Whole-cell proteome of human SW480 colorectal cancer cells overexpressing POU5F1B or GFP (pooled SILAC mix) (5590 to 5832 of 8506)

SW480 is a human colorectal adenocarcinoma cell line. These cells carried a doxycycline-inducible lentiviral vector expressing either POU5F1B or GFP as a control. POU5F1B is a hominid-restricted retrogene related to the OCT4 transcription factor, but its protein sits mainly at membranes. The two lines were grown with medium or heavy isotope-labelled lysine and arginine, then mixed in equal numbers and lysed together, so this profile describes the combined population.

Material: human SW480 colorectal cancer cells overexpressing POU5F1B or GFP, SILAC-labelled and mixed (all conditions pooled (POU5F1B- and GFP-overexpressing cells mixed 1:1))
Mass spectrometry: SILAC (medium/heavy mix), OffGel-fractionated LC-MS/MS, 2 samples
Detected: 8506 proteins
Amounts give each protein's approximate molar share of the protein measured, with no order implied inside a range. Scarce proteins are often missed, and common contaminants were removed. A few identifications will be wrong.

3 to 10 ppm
ACTR3B (Actin-related protein 3B) [Q9P1U1]; ACTR6 (Actin-related protein 6) [Q9GZN1]; ADAP1 (Arf-GAP with dual PH domain-containing protein 1) [O75689]; AGPAT5 (1-acyl-sn-glycerol-3-phosphate acyltransferase epsilon) [Q9NUQ2]; AKAP11 (A-kinase anchor protein 11) [Q9UKA4]; AKIRIN2 (Akirin-2) [Q53H80]; ALKBH1 (Nucleic acid dioxygenase ALKBH1) [Q13686]; ALKBH4 (Alpha-ketoglutarate-dependent dioxygenase alkB homolog 4) [Q9NXW9]; AMBRA1 (Activating molecule in BECN1-regulated autophagy protein 1) [Q9C0C7]; ANKH (Mineralization regulator ANKH) [Q9HCJ1]; ARB2A (Cotranscriptional regulator ARB2A) [Q8WUF8]; ARFGEF1 (Brefeldin A-inhibited guanine nucleotide-exchange protein 1) [Q9Y6D6].
ARHGAP27 (Rho GTPase-activating protein 27) [Q6ZUM4]; ARHGAP32 (Rho GTPase-activating protein 32) [A7KAX9]; ARHGAP45 (Rho GTPase-activating protein 45) [Q92619]; ARL14EP (ARL14 effector protein) [Q8N8R7]; ARL5B (ADP-ribosylation factor-like protein 5B) [Q96KC2]; ARNT (Aryl hydrocarbon receptor nuclear translocator) [P27540]; ASB3 (Ankyrin repeat and SOCS box protein 3) [Q9Y575]; ATN1 (Atrophin-1) [P54259]; ATP11A (Phospholipid-transporting ATPase IH) [P98196]; ATP1A3 (Sodium/potassium-transporting ATPase subunit alpha-3) [P13637]; BAG1 (BAG family molecular chaperone regulator 1) [Q99933]; BAK1 (Bcl-2 homologous antagonist/killer) [Q16611].
BCL7C/BCL7B (B-cell CLL/lymphoma 7 protein family member C) [Q8WUZ0]; BEND3 (BEN domain-containing protein 3) [Q5T5X7]; BMP7 (Bone morphogenetic protein 7) [P18075]; BRAP (BRCA1-associated protein) [Q7Z569]; BRCA1 (Breast cancer type 1 susceptibility protein) [P38398]; C18orf21 (UPF0711 protein C18orf21) [Q32NC0]; C19orf47 (Uncharacterized protein C19orf47) [Q8N9M1]; CAMK2D (Calcium/calmodulin-dependent protein kinase type II subunit delta) [Q13557]; CAPN5 (Calpain-5) [O15484]; CASC3 (Protein CASC3) [O15234]; CASZ1 (Zinc finger protein castor homolog 1) [Q86V15]; CCDC117 (Coiled-coil domain-containing protein 117) [Q8IWD4].
CD74 (HLA class II histocompatibility antigen gamma chain) [P04233]; CDC7 (Cell division cycle 7-related protein kinase) [O00311]; CENATAC (Centrosomal AT-AC splicing factor) [Q86UT8]; CEP20 (Centrosomal protein 20) [Q96NB1]; CEP97 (Centrosomal protein of 97 kDa) [Q8IW35]; CHEK2 (Serine/threonine-protein kinase Chk2) [O96017]; CHM (Rab proteins geranylgeranyltransferase component A 1) [P24386]; CHST14 (Carbohydrate sulfotransferase 14) [Q8NCH0]; CHTF8 (Chromosome transmission fidelity protein 8 homolog) [P0CG13]; CHUK (Inhibitor of nuclear factor kappa-B kinase subunit alpha) [O15111]; CLK2 (Dual specificity protein kinase CLK2) [P49760]; COL18A1 (Collagen alpha-1(XVIII) chain) [P39060].
COMMD6 (COMM domain-containing protein 6) [Q7Z4G1]; CPTP (Ceramide-1-phosphate transfer protein) [Q5TA50]; CRY2 (Cryptochrome-2) [Q49AN0]; CSTF2T (Cleavage stimulation factor subunit 2 tau variant) [Q9H0L4]; CTSV (Cathepsin L2) [O60911]; CWF19L2 (CWF19-like protein 2) [Q2TBE0]; DCP2 (m7GpppN-mRNA hydrolase) [Q8IU60]; DENND4C (DENN domain-containing protein 4C) [Q5VZ89]; DENND6A (Protein DENND6A) [Q8IWF6]; DFFB (DNA fragmentation factor subunit beta) [O76075]; DGUOK (Deoxyguanosine kinase, mitochondrial) [Q16854]; DHX34 (Probable ATP-dependent RNA helicase DHX34) [Q14147].
DLG5 (Disks large homolog 5) [Q8TDM6]; DNAJB14 (DnaJ homolog subfamily B member 14) [Q8TBM8]; DNAJB4 (DnaJ homolog subfamily B member 4) [Q9UDY4]; DNLZ (DNL-type zinc finger protein) [Q5SXM8]; DUS4L (tRNA-dihydrouridine(20a/20b) synthase [NAD(P)+]-like) [O95620]; DVL1/DVL1P1 (Segment polarity protein dishevelled homolog DVL-1) [O14640]; EHBP1 (EH domain-binding protein 1) [Q8NDI1]; ENDOV (Endonuclease V) [Q8N8Q3]; EPPK1 (Epiplakin) [P58107]; ERCC4 (DNA repair endonuclease XPF) [Q92889]; ERO1B (ERO1-like protein beta) [Q86YB8]; FAM98C (Protein FAM98C) [Q17RN3].
FANCG (Fanconi anemia group G protein) [O15287]; FBXO11 (F-box only protein 11) [Q86XK2]; FBXO28 (F-box only protein 28) [Q9NVF7]; FGD4 (FYVE, RhoGEF and PH domain-containing protein 4) [Q96M96]; FHOD1 (FH1/FH2 domain-containing protein 1) [Q9Y613]; FIG4 (Polyphosphoinositide phosphatase) [Q92562]; FKBPL (FK506-binding protein-like) [Q9UIM3]; FOLR1 (Folate receptor alpha) [P15328]; GGA2 (ADP-ribosylation factor-binding protein GGA2) [Q9UJY4]; GGACT (Gamma-glutamylaminecyclotransferase) [Q9BVM4]; GID4 (Glucose-induced degradation protein 4 homolog) [Q8IVV7]; GIGYF1 (GRB10-interacting GYF protein 1) [O75420].
GMIP (GEM-interacting protein) [Q9P107]; GNB1L (Guanine nucleotide-binding protein subunit beta-like protein 1) [Q9BYB4]; HID1 (Protein HID1) [Q8IV36]; HMGN5 (High mobility group nucleosome-binding domain-containing protein 5) [P82970]; ICMT (Protein-S-isoprenylcysteine O-methyltransferase) [O60725]; IMPA2 (Inositol monophosphatase 2) [O14732]; INPP5B (Type II inositol 1,4,5-trisphosphate 5-phosphatase) [P32019]; IRAK4 (Interleukin-1 receptor-associated kinase 4) [Q9NWZ3]; ITM2C (Integral membrane protein 2C) [Q9NQX7]; JADE2 (E3 ubiquitin-protein ligase Jade-2) [Q9NQC1]; JAK1 (Tyrosine-protein kinase JAK1) [P23458]; KBTBD4 (Kelch repeat and BTB domain-containing protein 4) [Q9NVX7].
KDM2A (Lysine-specific demethylase 2A) [Q9Y2K7]; KDM4B (Lysine-specific demethylase 4B) [O94953]; KIAA1191 (Putative monooxygenase p33MONOX) [Q96A73]; KIF18A (Kinesin-like protein KIF18A) [Q8NI77]; KLHDC10 (Kelch domain-containing protein 10) [Q6PID8]; LAMC2 (Laminin subunit gamma-2) [Q13753]; LETMD1 (LETM1 domain-containing protein 1) [Q6P1Q0]; LIG4 (DNA ligase 4) [P49917]; LIN37 (Protein lin-37 homolog) [Q96GY3]; LRCH3 (DISP complex protein LRCH3) [Q96II8]; LRRC8E (Volume-regulated anion channel subunit LRRC8E) [Q6NSJ5]; MAFF (Transcription factor MafF) [Q9ULX9].
MAGED1 (Melanoma-associated antigen D1) [Q9Y5V3]; MAP3K2 (Mitogen-activated protein kinase kinase kinase 2) [Q9Y2U5]; MAP4K5 (Mitogen-activated protein kinase kinase kinase kinase 5) [Q9Y4K4]; MAPK12 (Mitogen-activated protein kinase 12) [P53778]; MAPK7 (Mitogen-activated protein kinase 7) [Q13164]; MARVELD1 (MARVEL domain-containing protein 1) [Q9BSK0]; MBLAC1 (Metallo-beta-lactamase domain-containing protein 1) [A4D2B0]; MCRIP1 (Mapk-regulated corepressor-interacting protein 1) [C9JLW8]; MGST1 (Microsomal glutathione S-transferase 1) [P10620]; MICAL3 ([F-actin]-monooxygenase MICAL3) [Q7RTP6]; MICU1 (Calcium uptake protein 1, mitochondrial) [Q9BPX6]; MMADHC (Cobalamin trafficking protein CblD) [Q9H3L0].
MNX1 (Motor neuron and pancreas homeobox protein 1) [P50219]; MRTFB (Myocardin-related transcription factor B) [Q9ULH7]; MTA3 (Metastasis-associated protein MTA3) [Q9BTC8]; MTERF4 (Transcription termination factor 4, mitochondrial) [Q7Z6M4]; MTRF1 (Peptide chain release factor 1, mitochondrial) [O75570]; MUS81 (Structure-specific endonuclease subunit MUS81) [Q96NY9]; MVP (Major vault protein) [Q14764]; N4BP1 (NEDD4-binding protein 1) [O75113]; NAT1 (Arylamine N-acetyltransferase 1) [P18440]; NOCT (Nocturnin) [Q9UK39]; NOTCH2 (Neurogenic locus notch homolog protein 2) [Q04721]; NPRL3 (GATOR1 complex protein NPRL3) [Q12980].
NR2C2 (Nuclear receptor subfamily 2 group C member 2) [P49116]; NUMBL (Numb-like protein) [Q9Y6R0]; OSBPL6 (Oxysterol-binding protein-related protein 6) [Q9BZF3]; OTUD7B (OTU domain-containing protein 7B) [Q6GQQ9]; PABPC4L (Polyadenylate-binding protein 4-like) [P0CB38]; PALM (Paralemmin-1) [O75781]; PAPOLG (Poly(A) polymerase gamma) [Q9BWT3]; PAQR3 (Progestin and adipoQ receptor family member 3) [Q6TCH7]; PEDS1 (Plasmanylethanolamine desaturase 1) [A5PLL7]; PHC3 (Polyhomeotic-like protein 3) [Q8NDX5]; PHF3 (PHD finger protein 3) [Q92576]; PI4K2B (Phosphatidylinositol 4-kinase type 2-beta) [Q8TCG2].
PLCB4 (1-phosphatidylinositol 4,5-bisphosphate phosphodiesterase beta-4) [Q15147]; PNMA1 (Paraneoplastic antigen Ma1) [Q8ND90]; PNPLA2 (Patatin-like phospholipase domain-containing protein 2) [Q96AD5]; PNPLA8 (Calcium-independent phospholipase A2-gamma) [Q9NP80]; POGK (Pogo transposable element with KRAB domain) [Q9P215]; POLG2 (DNA polymerase subunit gamma-2) [Q9UHN1]; PRKAA2 (5'-AMP-activated protein kinase catalytic subunit alpha-2) [P54646]; PRKAB2 (5'-AMP-activated protein kinase subunit beta-2) [O43741]; PRKD3 (Serine/threonine-protein kinase D3) [O94806]; PRXL2C (Peroxiredoxin-like 2C) [Q7RTV5]; PTP4A1 (Protein tyrosine phosphatase type IVA 1) [Q93096]; QSOX1 (Sulfhydryl oxidase 1) [O00391].
RAB12 (Ras-related protein Rab-12) [Q6IQ22]; RAD17 (Cell cycle checkpoint protein RAD17) [O75943]; RAD51B (DNA repair protein RAD51 homolog 2) [O15315]; RAD54B (DNA repair and recombination protein RAD54B) [Q9Y620]; RAI1 (Retinoic acid-induced protein 1) [Q7Z5J4]; RALGAPB (Ral GTPase-activating protein subunit beta) [Q86X10]; RBL1 (Retinoblastoma-like protein 1) [P28749]; RBM48 (RNA-binding protein 48) [Q5RL73]; RBMXL1 (RNA binding motif protein, X-linked-like-1) [Q96E39]; RC3H1 (Roquin-1) [Q5TC82]; RECQL5 (ATP-dependent DNA helicase Q5) [O94762]; RFK (Riboflavin kinase) [Q969G6].
RILPL2 (RILP-like protein 2) [Q969X0]; RIPK2 (Receptor-interacting serine/threonine-protein kinase 2) [O43353]; RMND5A (E3 ubiquitin-protein transferase RMND5A) [Q9H871]; RNF7 (RING-box protein 2) [Q9UBF6]; RNPC3 (RNA-binding region-containing protein 3) [Q96LT9]; RPGR (X-linked retinitis pigmentosa GTPase regulator) [Q92834]; RPUSD3 (Mitochondrial mRNA pseudouridine synthase RPUSD3) [Q6P087]; RXRB (Retinoic acid receptor RXR-beta) [P28702]; SARDH (Sarcosine dehydrogenase, mitochondrial) [Q9UL12]; SAT2 (Thialysine N-epsilon-acetyltransferase) [Q96F10]; SDC4 (Syndecan-4) [P31431]; SDR39U1 (Epimerase family protein SDR39U1) [Q9NRG7].
SFXN2 (Sideroflexin-2) [Q96NB2]; SH2D3A (SH2 domain-containing protein 3A) [Q9BRG2]; SIRT7 (NAD-dependent protein deacetylase sirtuin-7) [Q9NRC8]; SLC26A6 (Solute carrier family 26 member 6) [Q9BXS9]; SLC39A11 (Zinc transporter ZIP11) [Q8N1S5]; SMARCA2 (SWI/SNF-related matrix-associated actin-dependent regulator of chromatin subfamily A member 2) [P51531]; SMARCAL1 (SWI/SNF-related matrix-associated actin-dependent regulator of chromatin subfamily A-like protein 1) [Q9NZC9]; SMG5 (Nonsense-mediated mRNA decay factor SMG5) [Q9UPR3]; SMG6 (Telomerase-binding protein EST1A) [Q86US8]; SMIM8 (Small integral membrane protein 8) [Q96KF7]; SP5 (Transcription factor Sp5) [Q6BEB4]; SPA17 (Sperm surface protein Sp17) [Q15506].
SPDL1 (Protein Spindly) [Q96EA4]; SPNS1 (Protein spinster homolog 1) [Q9H2V7]; SVIL (Supervillin) [O95425]; SYNJ1 (Synaptojanin-1) [O43426]; TADA3 (Transcriptional adapter 3) [O75528]; TAF9 (Transcription initiation factor TFIID subunit 9) [Q16594]; TECPR1 (Tectonin beta-propeller repeat-containing protein 1) [Q7Z6L1]; TEDC1 (Tubulin epsilon and delta complex protein 1) [Q86SX3]; TGFB1 (Transforming growth factor beta-1 proprotein) [P01137]; TGIF1 (Homeobox protein TGIF1) [Q15583]; THEM4 (Acyl-coenzyme A thioesterase THEM4) [Q5T1C6]; TLK1 (Serine/threonine-protein kinase tousled-like 1) [Q9UKI8].
TMEM102 (Transmembrane protein 102) [Q8N9M5]; TMEM141 (Transmembrane protein 141) [Q96I45]; TMEM161A (Transmembrane protein 161A) [Q9NX61]; TMEM259 (Membralin) [Q4ZIN3]; TMEM39A (Transmembrane protein 39A) [Q9NV64]; TOR4A (Torsin-4A) [Q9NXH8]; TRAM2 (Translocating chain-associated membrane protein 2) [Q15035]; TRAPPC10 (Trafficking protein particle complex subunit 10) [P48553]; TRMT13 (tRNA:m(4)X modification enzyme TRM13 homolog) [Q9NUP7]; TRMT61B (tRNA (adenine(58)-N(1))-methyltransferase, mitochondrial) [Q9BVS5]; TRMU (Mitochondrial tRNA-specific 2-thiouridylase 1) [O75648]; TSC1 (Hamartin) [Q92574].
TSEN54 (tRNA-splicing endonuclease subunit Sen54) [Q7Z6J9]; TTYH3 (Protein tweety homolog 3) [Q9C0H2]; TYW5 (tRNA wybutosine-synthesizing protein 5) [A2RUC4]; UBAP1 (Ubiquitin-associated protein 1) [Q9NZ09]; UBR1 (E3 ubiquitin-protein ligase UBR1) [Q8IWV7]; UQCC6 (Ubiquinol-cytochrome c reductase complex assembly factor 6) [Q69YU5]; USP12 (Ubiquitin carboxyl-terminal hydrolase 12) [O75317]; VEZT (Vezatin) [Q9HBM0]; VGLL4 (Transcription cofactor vestigial-like protein 4) [Q14135]; VLDLR (Very low-density lipoprotein receptor) [P98155]; VSIR (V-type immunoglobulin domain-containing suppressor of T-cell activation) [Q9H7M9]; VTI1A (Vesicle transport through interaction with t-SNAREs homolog 1A) [Q96AJ9].
WDR37 (WD repeat-containing protein 37) [Q9Y2I8]; WDR59 (GATOR2 complex protein WDR59) [Q6PJI9]; WDSUB1 (WD repeat, SAM and U-box domain-containing protein 1) [Q8N9V3]; WIPI1 (WD repeat domain phosphoinositide-interacting protein 1) [Q5MNZ9]; YBX2 (Y-box-binding protein 2) [Q9Y2T7]; YIPF1 (Protein YIPF1) [Q9Y548]; ZBTB9 (Zinc finger and BTB domain-containing protein 9) [Q96C00]; ZC3H7B (Zinc finger CCCH domain-containing protein 7B) [Q9UGR2]; ZNF121 (Zinc finger protein 121) [P58317]; ZNF217 (Zinc finger protein 217) [O75362]; ZNF277 (Zinc finger protein 277) [Q9NRM2]; ZNF280D (Zinc finger protein 280D) [Q6N043].
ZNF460 (Zinc finger protein 460) [Q14592]; ZNF592 (Zinc finger protein 592) [Q92610]; ZNF691 (Zinc finger protein 691) [Q5VV52].